**Felis catus RBBP7 – Histone-binding protein RBBP4-like N-terminal domain-containing protein [A0ABI7W2K5]**

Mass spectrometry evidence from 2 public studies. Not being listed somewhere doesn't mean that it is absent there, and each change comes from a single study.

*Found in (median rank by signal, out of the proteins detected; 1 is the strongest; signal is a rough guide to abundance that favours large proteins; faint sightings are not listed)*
• oocytes | no. 560 of 3200 (1 study)
• renal medulla | no. 1400 of 2400 (1 study)
• renal cortex | no. 1700 of 2600 (1 study)